STF2 – ATPase-stabilizing factor 15 kDa protein, Saccharomyces cerevisiae [P16965]

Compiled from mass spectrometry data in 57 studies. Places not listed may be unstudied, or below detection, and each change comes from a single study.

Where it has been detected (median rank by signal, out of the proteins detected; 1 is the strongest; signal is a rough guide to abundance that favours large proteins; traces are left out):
• colonies [no. 140 of 2500 (1 study)]
• cultured cells [no. 1100 of 3100 (46 studies, middle half 510 to 1500)]

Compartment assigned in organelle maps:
• cytosol [yeast cells]

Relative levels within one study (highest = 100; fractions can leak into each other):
• fractions of cultured cells: 30 kDa filter retentate 100, 50 kDa filter retentate 45, 100 kDa filter retentate 34
• fractions of cultured cells: 78,000 g pellet 100, 24,000 g pellet 32, cytosol 20, 12,000 g pellet 13

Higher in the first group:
• tunicamycin (4 h) vs untreated — wild-type Saccharomyces cerevisiae cells grown in SCD medium — 130× (n=4)
• tunicamycin (2 h) vs untreated — wild-type Saccharomyces cerevisiae cells grown in SCD medium — 12× (n=4)
• rpn4 deletion vs wild type, both untreated — wild-type Saccharomyces cerevisiae cells grown in SCD medium — 8× (n=4)
• tunicamycin (4 h) vs untreated, in rpn4 deletion cells — wild-type Saccharomyces cerevisiae cells grown in SCD medium — 11× (n=4)
• glycerol-evolved clones vs parental strain, grown in the glycerol evolution medium — diploid wine yeast Saccharomyces cerevisiae cultures grown in the glycerol evolution medium (glycerol, phenylalanine, threonine) — 3× (n=3)
• 37 °C for 60 min vs 25 °C, wild type — Saccharomyces cerevisiae cells — quantified only in WT pellet 37C (n=3)
• 2 h glycerol at 37°C vs glucose, wild type — Saccharomyces cerevisiae BY4741 cells — 20× (n=4)
• desiccated and rehydrated soluble fraction vs total lysate — clarified lysate of Saccharomyces cerevisiae BY4742 cells from log-phase culture — 1.6× (n=3)
• 8 mM DTT (2 h) vs untreated — whole-cell homogenate of Saccharomyces cerevisiae (strain SSY122) cells grown in SCD medium — 7.8× (n=3)
• 2 ug/ml tunicamycin (3 h) vs untreated — whole-cell homogenate of Saccharomyces cerevisiae (strain SSY122) cells grown in SCD medium — 13× (n=3)
• oleate vs glucose as carbon source — whole cells of Saccharomyces cerevisiae strain BY4741 — 1.7× (n=4)
• glucose starvation in SC medium for 20 h vs exponential growth in glucose medium — haploid Saccharomyces cerevisiae cells grown in SCD medium — 1.9× (n=4)
• prior heat shock vs no heat shock, 1 h glucose starvation — haploid Saccharomyces cerevisiae cells grown in SCD medium — 4.8× (n=4)
• prior heat shock vs no heat shock, 20 h glucose starvation — haploid Saccharomyces cerevisiae cells grown in SCD medium — 3× (n=4)
• prior heat shock vs no heat shock, 1 h glucose starvation with antimycin A — haploid Saccharomyces cerevisiae cells grown in SCD medium — 4.5× (n=4)
• prior heat shock vs no heat shock, 20 h glucose starvation with antimycin A — haploid Saccharomyces cerevisiae cells grown in SCD medium — 5.4× (n=4)

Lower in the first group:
• whi2 deletion vs wild type — Saccharomyces cerevisiae P1 strain colonies grown 4 days on GMA medium — 1.9× (n=3)
• psr1 psr2 double deletion vs wild type — Saccharomyces cerevisiae P1 strain colonies grown 4 days on GMA medium — 2.5× (n=3)
• Zeocin vs untreated, in wild-type cells — whole-cell extract of alpha-factor G1-arrested Saccharomyces cerevisiae cells — 1.5× (n=3)
• Zeocin vs untreated, in arp8 deletion cells — whole-cell extract of alpha-factor G1-arrested Saccharomyces cerevisiae cells — 2× (n=3)
• Hsf1 depletion with Msn2/Msn4 deletion vs wild type, at 37 °C for 60 min — Saccharomyces cerevisiae cells — quantified only in WT pellet 37C (n=3)
• Hsf1 depletion with Msn2/Msn4 deletion vs wild type, at 42 °C for 60 min — Saccharomyces cerevisiae cells — quantified only in WT soluble 42C (n=3)
• 30 min recovery vs YPE growth, wild type — Saccharomyces cerevisiae cells — 1.8× (n=3)
• 2 h recovery vs YPE growth, wild type — Saccharomyces cerevisiae cells — 4.6× (n=3)
• 10 h vs 0 h in sporulation medium — diploid SK1 budding yeast cells — 2.7× (n=3)
• spe1 deletion vs wild type, both under 6 h nitrogen starvation — Saccharomyces cerevisiae BY4741 yeast cells — 1.9× (n=4)
• rrp6 deletion vs wild type, both naive — Saccharomyces cerevisiae BY4741 rrp6 deletion cells vs Saccharomyces cerevisiae BY4741 wild-type cells — 1.5× (n=4)
• pho81 deletion vs wild type, both under phosphate starvation — Saccharomyces cerevisiae W303-derived yeast cells — 2.2× (n=3)
• atg13 pho81 double deletion vs wild type, both under phosphate starvation — Saccharomyces cerevisiae W303-derived yeast cells — 2.5× (n=3)
• antimycin A vs no antimycin A, 20 h glucose starvation — haploid Saccharomyces cerevisiae cells grown in SCD medium — 2.1× (n=4)

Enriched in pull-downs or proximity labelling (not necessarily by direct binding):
• FLAG-tagged Jlp2 pull-down vs HA-tagged Jlp2 control — anti-FLAG pull-downs from Saccharomyces cerevisiae cells — 7× (n=4)

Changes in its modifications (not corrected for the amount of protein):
• S28 phosphorylation (P16965): nocodazole mitotic arrest (90 min) vs early S-phase (30 min) after release from G1 — W303 Saccharomyces cerevisiae cells synchronized in G1 with alpha factor and released — 1.9× higher (n=3)
• S28 phosphorylation (P16965): 8 days of starvation vs exponential growth, both untreated — Saccharomyces cerevisiae cells grown in SD medium — quantified only in day 8 untreated (n=3)
• S28 phosphorylation (P16965): nitrogen starvation vs exponential growth, wild type — Saccharomyces cerevisiae wild-type cells grown in synthetic dextrose complete medium — 1.7× lower (n=6)
• S69 phosphorylation (P16965): nocodazole mitotic arrest (90 min) vs early S-phase (30 min) after release from G1 — W303 Saccharomyces cerevisiae cells synchronized in G1 with alpha factor and released — 1.3× higher (n=3)
• S69 phosphorylation (P16965): PKA inhibitor vs untreated, in exponential growth — Saccharomyces cerevisiae cells grown in SD medium — 5.3× lower (n=3)
• S69 phosphorylation (P16965): heat shock vs exponential growth, both untreated — Saccharomyces cerevisiae cells grown in SD medium — 3.1× lower (n=3)
• S69 phosphorylation (P16965): nitrogen starvation vs exponential growth, wild type — Saccharomyces cerevisiae wild-type cells grown in synthetic dextrose complete medium — 2.3× lower (n=6)
• S69 phosphorylation (P16965): starvation vs exponential growth — Saccharomyces cerevisiae BY4741 cells — 3.4× higher (n=2)